## Fam3a Protein FAM3A, Mus musculus [Q9D8T0]

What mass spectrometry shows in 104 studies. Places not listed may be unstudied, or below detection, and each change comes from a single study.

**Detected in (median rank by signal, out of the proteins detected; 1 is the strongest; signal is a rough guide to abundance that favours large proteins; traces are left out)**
* intestinal epithelial cells | #240 of 7300 (1 study)
* large intestine | #750 of 7300 (1 study)
* colon (Mus musculus with Citrobacter rodentium) | #990 of 4700 (1 study)
* colon | #1600 of 8800 (3 studies, 420 to 4700)
* sperm | #1600 of 4200 (3 studies, 1500 to 3400)
* intestinal crypts | #1800 of 4100 (1 study)
* colon epithelial cells | #2200 of 5800 (4 studies, 1800 to 3000)
* cerebrospinal fluid | #1300 of 1900 (1 study)
* GT1-7 cells | #2000 of 3700 (1 study)
* jejunum | #2800 of 7600 (2 studies, 2100 to 3600)
* intestine | #2900 of 7800 (2 studies, 2100 to 3800)
* colon epithelium (Mus musculus with Citrobacter rodentium) | #2600 of 6300 (1 study)
* small intestine epithelium | #2300 of 4900 (1 study)
* pancreatic islets | #3200 of 7200 (4 studies, 2900 to 3400)
* kidney tubules | #3000 of 6100 (2 studies, 2600 to 3400)
* γδT17 cells | #3200 of 6100 (1 study)
* Paneth cells | #2700 of 4600 (1 study)
* mast cells | #3300 of 6600 (1 study)
* hepatocytes | #3400 of 7100 (2 studies, 2700 to 4200)
* sublingual gland | #2500 of 3900 (1 study)
* pancreatic cancer cells | #3500 of 7100 (1 study)
* microglia | #3300 of 6300 (7 studies, 2500 to 5300)
* Paneth cells (Mus musculus with Salmonella enterica) | #2800 of 4600 (1 study)
* distal colon | #3300 of 6000 (1 study)
* spinal cord macrophages | #3900 of 8400 (1 study)
* glomerulus | #3400 of 6300 (3 studies, 3400 to 4300)
* stomach | #3800 of 7700 (3 studies, 1400 to 4200)
* lung fibroblasts | #3700 of 7100 (1 study)
* small intestine | #3400 of 6000 (2 studies, 2600 to 4300)
* pancreatic cancer organoids | #3200 of 5100 (1 study)
* bone marrow-derived macrophages | #3500 of 6200 (5 studies, 2300 to 4500)
* femur | #3600 of 6200 (1 study)
* embryonic fibroblasts | #3800 of 6900 (5 studies, 3000 to 4000)
* bone marrow | #4000 of 7600 (2 studies, 2900 to 5100)
* subcutaneous adipose tissue | #4400 of 8700 (1 study)
* bone marrow inflammatory monocytes | #4100 of 6700 (1 study)
* glomeruli | #4900 of 9700 (1 study)
* proximal colon | #3900 of 5900 (1 study)
* Th2 cells | #4300 of 7100 (1 study)
* embryonic stem cells | #4200 of 6800 (3 studies, 2600 to 5400)
* gonadal white adipocytes | #4500 of 7600 (1 study)
* small cell lung cancer cells | #3900 of 5700 (1 study)
* epididymal white adipose tissue | #4300 of 6700 (2 studies, 3800 to 4700)
* fibroblasts | #4600 of 7900 (1 study)
* liver | #4500 of 7100 (6 studies, 3200 to 5400)
* primary neurons | #5100 of 9200 (1 study)
* forearm bone | #4300 of 6400 (1 study)
* pelvis | #4200 of 6100 (1 study)
* kidney | #4800 of 8100 (4 studies, 4100 to 7000)
* dorsal root ganglion | #4700 of 7600 (2 studies, 3200 to 6100)
* spleen | #4600 of 7400 (2 studies, 3800 to 5500)
* visceral adipose tissue | #5000 of 8700 (1 study)
* C2C12 cells | #4700 of 7200 (1 study)
* lung | #5100 of 8400 (3 studies, 3600 to 6100)
* MIN6 cells | #5100 of 8300 (1 study)
* kidney glomerulus | #5300 of 8800 (1 study)
* BV-2 cells | #5100 of 8100 (1 study)
* cultured microglia | #4900 of 7000 (1 study)
* Hepa 1-6 cells | #5400 of 7800 (1 study)
* ovary | #5400 of 7900 (1 study)
* pancreas | #5500 of 7900 (1 study)
* hepatoma cells | #5700 of 8600 (1 study)

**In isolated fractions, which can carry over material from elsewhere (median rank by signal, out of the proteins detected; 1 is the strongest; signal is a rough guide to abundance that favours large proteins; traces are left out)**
* brain microvessels, microvascular fragments | #1100 of 9100 (1 study)
* bone marrow, membranes | #2000 of 8900 (1 study)

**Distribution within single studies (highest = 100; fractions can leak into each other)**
* microglia 100, BV-2 cells 32, cultured microglia 29
* large intestine 100, stomach 44, small intestine 19, bone marrow 19, down to brain 3
* fractions of 4T1 cells: motile vesicles 100, 2800 g pellet 22, blebbisomes 21, large extracellular vesicles 9, down to small extracellular vesicles 7

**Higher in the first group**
* CD3/CD28 activation for 24 h vs non-stimulated, empty vector — primary CD4+ T cells from mice transduced with an empty vector — 1.5x (n=4)
* CD3/CD28 activation for 48 h vs non-stimulated, empty vector — primary CD4+ T cells from mice transduced with an empty vector — 1.9x (n=4)
* CD3/CD28 stimulation for 48 h vs not stimulated, Foxk1 knockout — CD8+ T cells from wild-type mice — 1.8x (n=4)
* Usp30 knockout vs wild type, IL-2 maintained — in vitro activated cytotoxic T lymphocytes from mouse, maintained in IL-2 — 1.6x (n=4)
* hepatocyte Tsc1 knockout with RagA GTP vs wild type — livers of adult female mice after 24 h fasting — 1.3x (n=4)
* 32 °C vs 37 °C, both in 350 mOsm/l medium — quiescent primary lung fibroblasts from mice, grown to confluence in culture — 1.6x (n=2)
* 24 h 2D culture of primary hepatocytes vs whole liver — primary hepatocytes isolated from liver of adult male C57BL/6NTac mice and 2D-cultured vs liver of adult male C57BL/6NTac mice — 1.8x (n=8)
* round spermatids vs late diplotene spermatocytes — sorted male germ cells from mouse testis — 1.7x (n=3)

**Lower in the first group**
* trametinib plus nintedanib (3 days) vs untreated — secreted proteins in concentrated culture supernatant of mouse 9091 pancreatic cancer cells — 1.6x (n=3)
* anti-CD40 (40 h) vs naive — B cells purified from lymph nodes of adult C57BL/6 mice — 1.5x (n=3)
* anti-IgM + anti-CD40 (40 h) vs naive — B cells purified from lymph nodes of adult C57BL/6 mice — 1.7x (n=3)
* GATA-2 -77 enhancer mutant vs wild type — FACS-sorted blood progenitor cells from mice — 1.5x (n=3)
* low arginine vs normal arginine medium, both with DMSO — mouse MBEC4 brain microvascular endothelial cells — 2.4x (n=3)
* low arginine vs normal arginine medium, both with GCN2iB — mouse MBEC4 brain microvascular endothelial cells — 1.7x (n=3)
* Ndufs4 knockout vs non-targeting control — allograft tumors of mouse melanoma cells grown in C57BL/6 mice — 1.5x (n=4)

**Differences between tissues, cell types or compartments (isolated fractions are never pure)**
* MoVes vs small EVs — extracellular vesicles from mouse 4T1 breast cancer cells — 16x higher (n=3)
* MoVes vs large EVs — extracellular vesicles from mouse 4T1 breast cancer cells — 10x higher (n=3)